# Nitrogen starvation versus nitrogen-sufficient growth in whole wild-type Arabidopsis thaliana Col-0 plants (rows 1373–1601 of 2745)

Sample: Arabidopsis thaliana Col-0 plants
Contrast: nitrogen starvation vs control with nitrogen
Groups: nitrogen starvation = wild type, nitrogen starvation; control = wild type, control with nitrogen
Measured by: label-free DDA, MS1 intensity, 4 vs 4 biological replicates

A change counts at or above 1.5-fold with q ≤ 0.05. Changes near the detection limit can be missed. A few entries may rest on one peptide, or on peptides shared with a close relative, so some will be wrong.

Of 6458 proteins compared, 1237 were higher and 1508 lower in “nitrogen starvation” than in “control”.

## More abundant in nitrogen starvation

| Gene | Protein | Fold change |
| --- | --- | --- |
| COI1 | Coronatine-insensitive protein 1 | 2× |
| LYM2 | LysM domain-containing GPI-anchored protein 2 | 2× |
| JMJ21 | Lysine-specific demethylase JMJ21 | 2× |
| At4g31140 | Glucan endo-1,3-beta-glucosidase 5 | 2× |
| FKGP | Bifunctional fucokinase/GDP-fucose pyrophosphorylase | 2× |
| AT5G16260.1 | EARLY FLOWERING 9 | 2× |
| At2g46000 | At2g46000 | 2× |
| VEP1 | 3-oxo-Delta(4,5)-steroid 5-beta-reductase | 2× |
| ASPG1 | Protein ASPARTIC PROTEASE IN GUARD CELL 1 | 2× |
| At5g24760 | Alcohol dehydrogenase-like 6 | 2× |
| PERK1 | Proline-rich receptor-like protein kinase PERK1 | 2× |
| SCPL3 | Serine carboxypeptidase-like 3 | 2× |
| CYP79F2 | Hexahomomethionine N-hydroxylase | 2× |
| ATR1 | NADPH--cytochrome P450 reductase 1 | 2× |
| CYP71A16 | Cytochrome P450 71A16 | 2× |
| At1g03210 | Uncharacterized protein | 2× |
| ORC2 | Origin of replication complex subunit 2 | 2× |
| ACLA-2 | ATP-citrate synthase alpha chain protein 2 | 2× |
| XTH24 | Xyloglucan endotransglucosylase/hydrolase protein 24 | 2× |
| AT5G54100.1 | stomatin-like protein 2 | 2× |
| JAL33 | Jacalin-related lectin 33 | 2× |
| ALKBH10B | RNA demethylase ALKBH10B | 2× |
| PYD1 | Dihydropyrimidine dehydrogenase (NADP(+)), chloroplastic | 2× |
| GNA1 | Glucosamine 6-phosphate N-acetyltransferase | 2× |
| At3g51130 | PHAF1 protein At3g51130 | 2× |
| At2g04650 | KONJAC 2 | 2× |
| CYP89A9 | Cytochrome P450 89A9 | 2× |
| CARK1 | Receptor-like cytoplasmic kinase 1 | 2× |
| NPSN13 | Novel plant SNARE 13 | 2× |
| At3g20370 | TRAF-like family protein | 2× |
| At2g35900 | Mal d 1-associated protein | 2× |
| PVA12 | Vesicle-associated protein 1-2 | 2× |
| AHP3 | Histidine-containing phosphotransfer protein 3 | 2× |
| AT3G01740.1 |  | 2× |
| At2g31390 | Probable fructokinase-1 | 2× |
| At1g31730 | AP-4 complex subunit epsilon | 2× |
| CESA6 | Cellulose synthase A catalytic subunit 6 [UDP-forming] | 2× |
| At2g16930 | 50S ribosomal protein L27 | 2× |
| FPS1 | Farnesyl pyrophosphate synthase 1, mitochondrial | 2× |
| AT5G05480.1 |  | 2× |
| RKL1 | Probable inactive receptor kinase At1g48480 | 2× |
| UXS4 | UDP-glucuronic acid decarboxylase 4 | 2× |
| GSTU26 | Glutathione S-transferase U26 | 2× |
| At1g07750 | AT1G07750 protein | 2× |
| UGT73B3 | UDP-glycosyltransferase 73B3 | 1.9× |
| GSTU8 | Glutathione S-transferase U8 | 1.9× |
| PCAP1 | Plasma membrane-associated cation-binding protein 1 | 1.9× |
| BGLU26 | Beta-glucosidase 26, peroxisomal | 1.9× |
| CLPD | Chaperone protein ClpD, chloroplastic | 1.9× |
| AAPT2 | Choline/ethanolaminephosphotransferase 2 | 1.9× |
| RLP19 | Receptor-like protein 19 | 1.9× |
| TIC22L | Protein TIC 22-like, chloroplastic | 1.9× |
| ACLB-2 | ATP-citrate synthase beta chain protein 2 | 1.9× |
| OMT1 | Flavone 3'-O-methyltransferase 1 | 1.9× |
| PA200 | Proteasome activator subunit 4 | 1.9× |
| P4H2 | Prolyl 4-hydroxylase 2 | 1.9× |
| At3g17160 | At3g17160 | 1.9× |
| At3g14920 | Peptide N-acetyl-beta-D-glucosaminyl asparaginase amidase A N-terminal domain-containing protein | 1.9× |
| At5g06110 | ZUOTIN-RELATED FACTOR 1b, gonidialess A/Zuotin related factor A2, gonidialess A/Zuotin related factor A1 | 1.9× |
| ICDH | Peroxisomal isocitrate dehydrogenase [NADP] | 1.9× |
| SAHH2 | Adenosylhomocysteinase 2 | 1.9× |
| At5g65910 | BSD domain-containing protein | 1.9× |
| ABCB21 | ABC transporter B family member 21 | 1.9× |
| AT5G66920.1 | SKU5 similar 17 | 1.9× |
| RNL | tRNA ligase 1 | 1.9× |
| MSRA3 | Peptide methionine sulfoxide reductase A3 | 1.9× |
| HACL | 2-hydroxyacyl-CoA lyase | 1.9× |
| GAT1 | Thioredoxin M3, chloroplastic | 1.9× |
| UGT89C1 | Flavonol 7-O-rhamnosyltransferase | 1.9× |
| PP2AB2 | Serine/threonine protein phosphatase 2A 55 kDa regulatory subunit B beta isoform | 1.9× |
| At5g19440 | NAD-dependent epimerase/dehydratase domain-containing protein | 1.9× |
| AXS2 | UDP-D-apiose/UDP-D-xylose synthase 2 | 1.9× |
| VPS32.2 | Vacuolar protein sorting-associated protein 32 homolog 2 | 1.9× |
| PME18 | Pectinesterase/pectinesterase inhibitor 18 | 1.9× |
| At5g63260 | Zinc finger CCCH domain-containing protein 67 | 1.9× |
| At5g44730 | (thale cress) hypothetical protein | 1.9× |
| NAT3 | Nucleobase-ascorbate transporter 3 | 1.9× |
| At1g28580 | GDSL esterase/lipase At1g28580 | 1.9× |
| At5g02130 | Short and Swollen Root 1 | 1.9× |
| At2g26730 | Probable inactive receptor kinase At2g26730 | 1.9× |
| GPX6 | Probable phospholipid hydroperoxide glutathione peroxidase 6, mitochondrial | 1.9× |
| FLA7 | Fasciclin-like arabinogalactan protein 7 | 1.9× |
| GXM3 | Glucuronoxylan 4-O-methyltransferase 3 | 1.9× |
| NUP133 | Nuclear pore complex protein NUP133 | 1.9× |
| PPC3 | Phosphoenolpyruvate carboxylase 3 | 1.9× |
| PYR1 | Abscisic acid receptor PYR1 | 1.9× |
| SOT12 | Cytosolic sulfotransferase 12 | 1.9× |
| NLP2 | Deaminated glutathione amidase, chloroplastic/cytosolic | 1.9× |
| At5g16940 | Carbon-sulfur lyase | 1.9× |
| HNL | Alpha-hydroxynitrile lyase | 1.9× |
| NIT3 | Nitrilase 3 | 1.9× |
| At4g18930 | Cyclic phosphodiesterase | 1.9× |
| MIK2 | MDIS1-interacting receptor like kinase 2 | 1.9× |
| BCA5 | Beta carbonic anhydrase 5, chloroplastic | 1.9× |
| PCR2 | Protein PLANT CADMIUM RESISTANCE 2 | 1.9× |
| AGT2 | Alanine--glyoxylate aminotransferase 2 homolog 1, mitochondrial | 1.9× |
| At3g50370 | Uncharacterized protein | 1.9× |
| At1g23440 | (thale cress) hypothetical protein | 1.9× |
| SAG101 | Senescence-associated carboxylesterase 101 | 1.9× |
| ENODL15 | Early nodulin-like protein 15 | 1.9× |
| SSL12 | Protein STRICTOSIDINE SYNTHASE-LIKE 12 | 1.9× |
| At2g35810 | Ureidoglycolate hydrolase | 1.9× |
| At1g80720 | At1g80720 | 1.9× |
| UGT85A1 | UDP-glycosyltransferase 85A1 | 1.9× |
| SH3P1 | SH3 domain-containing protein 1 | 1.9× |
| IOS1 | LRR receptor-like serine/threonine-protein kinase IOS1 | 1.9× |
| SHM4 | Serine hydroxymethyltransferase 4 | 1.9× |
| At1g20760 | Arabidopsis thaliana EH domain containing protein 1 | 1.9× |
| FAS4 | ATP-dependent RNA helicase DEAH13 | 1.9× |
| At2g34585 | Outer envelope membrane protein 7 | 1.9× |
| JAR1 | Jasmonoyl--L-amino acid synthetase JAR1 | 1.9× |
| LOX1 | Linoleate 9S-lipoxygenase 1 | 1.9× |
| At5g45920 | GDSL esterase/lipase At5g45920 | 1.9× |
| At5g01800 | Pulmonary surfactant-associated protein B | 1.9× |

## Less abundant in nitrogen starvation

| Symbol | Name | Fold change |
| --- | --- | --- |
| PIRL3 | Plant intracellular Ras-group-related LRR protein 3 | 2.8× |
| VTE3 | 2-methyl-6-phytyl-1,4-hydroquinone methyltransferase, chloroplastic | 2.8× |
| At3g02760 | Histidine--tRNA ligase, cytoplasmic | 2.8× |
| At1g60990 | Putative transferase At1g60990, chloroplastic | 2.8× |
| RZ1C | Glycine-rich RNA-binding protein RZ1C | 2.8× |
| RPL29 | Large ribosomal subunit protein uL29c | 2.8× |
| SP1L3 | Protein SPIRAL1-like 3 | 2.8× |
| EIF2B | Eukaryotic translation initiation factor 2 subunit beta | 2.8× |
| At2g33840 | Tyrosine--tRNA ligase 1, cytoplasmic | 2.8× |
| HTD1 | Protein HEAT STRESS TOLERANT DWD 1 | 2.8× |
| At5g06660 | Calcium load-activated calcium channel | 2.8× |
| ATG13A | Autophagy-related protein 13a | 2.8× |
| At1g29030 | Apoptosis inhibitory protein 5 (API5) | 2.8× |
| DIT2-1 | Dicarboxylate transporter 2.1, chloroplastic | 2.8× |
| CSP3 | Cold shock domain-containing protein 3 | 2.7× |
| At4g11790 | Uncharacterized protein AT4g11790 | 2.7× |
| AHB1 | Anaerobic nitrite reductase AHB1 | 2.7× |
| TIM22-2 | Chloroplastic import inner membrane translocase subunit TIM22-2 | 2.7× |
| At5g42170/At5g42160 | GDSL esterase/lipase At5g42170 | 2.7× |
| CAR11 | Protein C2-DOMAIN ABA-RELATED 11 | 2.7× |
| At1g07440 | Tropinone reductase homolog At1g07440 | 2.7× |
| At1g03250 | R3H domain protein | 2.7× |
| IP5P3 | Type IV inositol polyphosphate 5-phosphatase 3 | 2.7× |
| AT4G02850.1 | D-amino acid racemase1 | 2.7× |
| NIFU1 | NifU-like protein 1, chloroplastic | 2.7× |
| ACR11 | ACT domain-containing protein ACR11 | 2.7× |
| PTEN2A | Phosphatidylinositol 3,4,5-trisphosphate 3-phosphatase and protein-tyrosine-phosphatase PTEN2A | 2.7× |
| At5g14260 | Uncharacterized protein At5g14260 | 2.7× |
| LIP2 | Octanoyltransferase LIP2, mitochondrial | 2.7× |
| NOF1 | Protein NUCLEOLAR FACTOR 1 | 2.7× |
| At3g46100 | Histidine--tRNA ligase, chloroplastic/mitochondrial | 2.7× |
| At3g49140 | Uncharacterized protein At3g49140 | 2.7× |
| At1g04170 | eukaryotic translation initiation factor 2 gamma subunit | 2.7× |
| FKBP20-2 | Peptidyl-prolyl cis-trans isomerase FKBP20-2, chloroplastic | 2.7× |
| PAE12 | Pectin acetylesterase 12 | 2.7× |
| SVR3 | Putative elongation factor TypA-like SVR3, chloroplastic | 2.7× |
| GYRBM | DNA gyrase subunit B, mitochondrial | 2.7× |
| At1g36320 | Uncharacterized protein | 2.7× |
| EAAC | Probable envelope ADP,ATP carrier protein, chloroplastic | 2.7× |
| At4g27340 | tRNA (guanine(37)-N(1))-methyltransferase 2 | 2.7× |
| At3g09580 | (thale cress) hypothetical protein | 2.7× |
| CPEFG | Elongation factor G, chloroplastic | 2.7× |
| RPL3A | Large ribosomal subunit protein uL3c | 2.7× |
| TIC55 | Protein TIC 55, chloroplastic | 2.7× |
| At1g54780 | UPF0603 protein At1g54780, chloroplastic | 2.6× |
| RPS6 | Small ribosomal subunit protein bS6c | 2.6× |
| ABCB19 | ABC transporter B family member 19 | 2.6× |
| AT3G63160.1 | outer envelope protein 7.2, outer envelope protein 6 | 2.6× |
| At1g65020 | At1g65020 | 2.6× |
| At4g27700 | Rhodanese-like domain-containing protein 14, chloroplastic | 2.6× |
| At1g56110 | homolog of nucleolar protein NOP56 | 2.6× |
| At1g61690 | At1g61690 | 2.6× |
| LYK3 | LysM domain receptor-like kinase 3 | 2.6× |
| At1g23180 | ARM repeat superfamily protein | 2.6× |
| CAO | Signal recognition particle 43 kDa protein, chloroplastic | 2.6× |
| RPL1 | Large ribosomal subunit protein uL1c | 2.6× |
| At3g31430 | Zinc knuckle (CCHC-type) family protein | 2.6× |
| At5g24490 | 30S ribosomal protein | 2.6× |
| PTAC14 | Protein PLASTID TRANSCRIPTIONALLY ACTIVE 14 | 2.6× |
| RPL4 | Large ribosomal subunit protein uL4c | 2.6× |
| rpl32 | Large ribosomal subunit protein bL32c | 2.6× |
| PER69 | Peroxidase 69 | 2.6× |
| SBE3 | 1,4-alpha-glucan-branching enzyme 3, chloroplastic/amyloplastic | 2.6× |
| OVA3 | Glutamate--tRNA ligase, chloroplastic/mitochondrial | 2.6× |
| At4g28450 | DDB1- and CUL4-associated factor 13 | 2.6× |
| LHCA1 | Chlorophyll a-b binding protein 6, chloroplastic | 2.6× |
| At5g17660 | tRNA methyltransferase 8b | 2.6× |
| RPL6 | Large ribosomal subunit protein uL6c | 2.6× |
| At1g04700 | PB1 domain-containing protein tyrosine kinase | 2.6× |
| At3g08760 | ATSIK | 2.6× |
| EBP2 | Probable rRNA-processing protein EBP2 homolog | 2.6× |
| PSRP5 | Large ribosomal subunit protein cL37 | 2.6× |
| PGIP1 | Polygalacturonase inhibitor 1 | 2.6× |
| MS3 | 5-methyltetrahydropteroyltriglutamate--homocysteine methyltransferase 3, chloroplastic | 2.6× |
| AT5G17170.1 | enhancer of sos3-1 | 2.6× |
| ND1 | NADH-ubiquinone oxidoreductase chain 1 | 2.6× |
| SMU1 | Suppressor of mec-8 and unc-52 protein homolog 1 | 2.6× |
| RH8 | DEAD-box ATP-dependent RNA helicase 8 | 2.6× |
| At4g25300 | SRG1-like protein | 2.6× |
| PDF1B | Peptide deformylase 1B, chloroplastic/mitochondrial | 2.6× |
| GSA2 | Glutamate-1-semialdehyde 2,1-aminomutase 2, chloroplastic | 2.6× |
| OEP21A | Outer envelope pore protein 21A, chloroplastic | 2.6× |
| CLC-G | Putative chloride channel-like protein CLC-g | 2.6× |
| AT5G17070.1 |  | 2.6× |
| ABCI7 | Protein ABCI7, chloroplastic | 2.6× |
| At3g12030 | Calcium load-activated calcium channel | 2.6× |
| AT4G22010.1 | SKU5 similar 4 | 2.6× |
| PDIL5-4 | Protein disulfide-isomerase 5-4 | 2.6× |
| HEME2 | Uroporphyrinogen decarboxylase 2, chloroplastic | 2.6× |
| At1g76810 | Translation initiation factor IF-2 like protein | 2.6× |
| GALAK | Galacturonokinase | 2.6× |
| TGD2 | Protein TRIGALACTOSYLDIACYLGLYCEROL 2, chloroplastic | 2.6× |
| At5g47190 | Large ribosomal subunit protein bL19cy | 2.6× |
| AEE9 | Probable acyl-activating enzyme 9 | 2.6× |
| EXPA1 | Expansin-A1 | 2.6× |
| At2g47680 | DExH-box ATP-dependent RNA helicase DExH8 | 2.6× |
| rpl14 | Large ribosomal subunit protein uL14c | 2.6× |
| FTSH11 | ATP-dependent zinc metalloprotease FTSH 11, chloroplastic/mitochondrial | 2.6× |
| rps19 | Small ribosomal subunit protein uS19c | 2.6× |
| AT4G30720.1 | PIGMENT DEFECTIVE 327 | 2.6× |
| At3g08030 | Uncharacterized protein At3g08030 | 2.5× |
| MAP1A | Methionine aminopeptidase 1A | 2.5× |
| PRFB1 | Peptide chain release factor PrfB1, chloroplastic | 2.5× |
| CPN60B1 | Chaperonin 60 subunit beta 1, chloroplastic | 2.5× |
| At5g26710 | Glutamate--tRNA ligase, cytoplasmic | 2.5× |
| CSP2 | Cold shock protein 2 | 2.5× |
| RSZ22 | Serine/arginine-rich splicing factor RSZ22 | 2.5× |
| At3g13677 | Uncharacterized protein | 2.5× |
| rps18 | Small ribosomal subunit protein bS18c | 2.5× |
| AAE15 | Long-chain-fatty-acid--[acyl-carrier-protein] ligase AEE15, chloroplastic | 2.5× |
| CKL1 | Casein kinase 1-like protein 1 | 2.5× |
| SMC3 | Structural maintenance of chromosomes protein 3 | 2.5× |
| At3g59650 | Large ribosomal subunit protein mL43 | 2.5× |
| TIP2-1 | Aquaporin TIP2-1 | 2.5× |
| ATPD | ATP synthase subunit delta, chloroplastic | 2.5× |